## proV Glycine betaine/proline betaine transport system ATP-binding protein ProV in Escherichia coli [P14175]

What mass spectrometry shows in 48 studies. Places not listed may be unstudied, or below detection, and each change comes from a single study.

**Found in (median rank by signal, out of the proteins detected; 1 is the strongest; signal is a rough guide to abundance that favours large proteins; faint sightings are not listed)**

cultured cells (Escherichia coli with Eggerthella lenta): no. 200 of 1300 (1 study)
cultured cells (Escherichia coli with Escherichia virus T7): no. 680 of 2700 (1 study)
cultured cells: no. 570 of 1900 (36 studies, middle half 390 to 880)
adhered cells: no. 690 of 1000 (1 study)
cultured cells (Escherichia coli with Escherichia phage hildybeyeler): no. 1300 of 2400 (1 study)

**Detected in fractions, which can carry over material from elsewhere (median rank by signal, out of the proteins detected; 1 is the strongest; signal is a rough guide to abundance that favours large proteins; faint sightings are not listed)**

cultured cells, Tris/Triton X-100-soluble fraction: no. 110 of 820 (1 study)
cultured cells, insoluble fraction: no. 220 of 1900 (1 study)
cultured cells, membrane vesicles, gradient fraction 2: no. 180 of 760 (1 study)
cultured cells, 50S ribosomal particles: no. 190 of 860 (1 study)
cultured cells, membrane vesicles, gradient fraction 4: no. 300 of 2000 (1 study)
cultured cells, membrane vesicles, gradient fraction 3: no. 280 of 1600 (1 study)
cultured cells, Tris/SDS-soluble fraction: no. 180 of 650 (1 study)
cultured cells, membrane vesicles, gradient fraction 5: no. 340 of 2000 (1 study)
cultured cells, 40S particles: no. 250 of 1000 (1 study)
cultured cells, 30S ribosomal particles: no. 270 of 1000 (1 study)
cultured cells, membrane vesicles, gradient fraction 6: no. 400 of 2000 (1 study)
cultured cells, membranes: no. 410 of 2000 (1 study)
cultured cells, membrane vesicles, gradient fraction 11: no. 430 of 1900 (1 study)
cultured cells, soluble high molecular weight fraction: no. 440 of 1800 (1 study)
cultured cells, membrane vesicles, gradient fraction 7: no. 460 of 2000 (1 study)
cultured cells, membrane vesicles, gradient fraction 8: no. 540 of 2000 (1 study)
cultured cells, protein aggregates: no. 680 of 2400 (1 study)

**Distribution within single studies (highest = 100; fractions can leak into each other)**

fractions of cultured cells: membrane vesicles, gradient fraction 4 100, membrane vesicles, gradient fraction 3 94, membrane vesicles, gradient fraction 5 83, membrane vesicles, gradient fraction 2 80, down to membrane vesicles 43
fractions of cultured cells: Tris/Triton X-100-soluble fraction 100, Tris/SDS-soluble fraction 38

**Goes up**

Escherichia coli W3110 Δrha cells carrying a rhamnose-inducible expression vector, grown in LB | periplasmic hGH production (DsbA signal peptide) vs empty vector | 2.3× (n=3)
Escherichia coli W3110 Δrha cells carrying a rhamnose-inducible expression vector, grown in LB | periplasmic hGH production (Hbp signal peptide) vs empty vector | 2× (n=3)
Escherichia coli W3110 Δrha cells carrying a rhamnose-inducible expression vector, grown in LB | periplasmic hGH production (OmpA signal peptide) vs empty vector | 2.4× (n=3)
Escherichia coli K-12 MG1655 cells grown in MOPS glucose minimal medium | aerobic vs anaerobic growth, wild type | 3× (n=3)
Escherichia coli K-12 DH5α cells grown in M9LB medium | exponential phase vs lag phase | 1.4× (n=3)
Escherichia coli ATCC 25922 grown to early stationary phase in Mueller-Hinton broth | nitroxoline-resistant mutant M1 vs wild type | 2.4× (n=4)
Escherichia coli ATCC 25922 grown to early stationary phase in Mueller-Hinton broth | nitroxoline-resistant mutant M7 vs wild type | 2.4× (n=4)
Escherichia coli K-12 MG1655 cultures | lon E240K suppressor vs rnpA49 parent, both at 40 C | 1.9× (n=2)
Escherichia coli K-12 MG1655 cultures | 5x rnpA49 amplification vs rnpA49 parent, both at 40 C | 1.9× (n=2)
formatotrophic engineered Escherichia coli strains carrying a mevalonate pathway plasmid, grown on formate and glucose | K4M-derived strains (cnFDH) vs K4e parent (psFDH), during mevalonate production | 16× (n=4)
engineered formatotrophic Escherichia coli K4 strains carrying the mevalonate pathway plasmid | K4M* strain vs K4e parental strain, during mevalonate production | 17× (n=4)
engineered formatotrophic Escherichia coli K4 strains carrying the mevalonate pathway plasmid | evolved K4Me1 vs K4e parental strain, during mevalonate production | 13× (n=4)
engineered formatotrophic Escherichia coli K4 strains carrying the mevalonate pathway plasmid | evolved K4Me2 vs K4e parental strain, during mevalonate production | 17× (n=4)
human SNU-C5 colorectal cancer cells | EPEC-1 infection (2 h) vs uninfected | 4.7× (n=2)
human SNU-C5 colorectal cancer cells | EPEC-2 infection (2 h) vs uninfected | 4.2× (n=2)
human SNU-C5 colorectal cancer cells | EPEC-1 TirAA infection (2 h) vs uninfected | 6.3× (n=2)

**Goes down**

Escherichia coli MG1655 cells grown in LB | dnaKJ deletion vs wild type | 1.9× (n=2)
Escherichia coli K-12 cells | editing-deficient IleRS vs wild-type IleRS, both with clpB deletion and norvaline added | 2× (n=4)
Escherichia coli K-12 cells | norvaline added vs no addition, editing-deficient IleRS with clpB deletion | 2.3× (n=4)
Escherichia coli K-12 cells | norvaline added vs no addition, editing-deficient IleRS | 1.6× (n=4)
Escherichia coli MG1655 cultures grown to mid-log phase | rpoB H526Y mutant vs wild type | 1.8× (n=3)
Escherichia coli MG1655 cultures grown to mid-log phase | relA spoT double mutant vs wild type | 2.6× (n=3)
Escherichia coli K-12 DH5α cells grown in M9LB medium | early stationary phase vs exponential phase | 3.6× (n=3)
Escherichia coli BW25113 cells grown anaerobically in LB with nitrate | tusA deletion vs wild type | 1.8× (n=3)
Escherichia coli BW25113 cells grown anaerobically in LB with nitrate | mnmA deletion vs wild type | 1.7× (n=3)
Escherichia coli K-12 MG1655 cells in late stationary phase LB culture | tsp deletion vs wild type | 2.9× (n=3)

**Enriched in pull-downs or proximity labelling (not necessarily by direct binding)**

photoaffinity probe streptavidin pull-downs from Escherichia coli K-12 lysate | phosphohistidine analog probe pull-down vs methyl control probe pull-down | 4.2× (n=3)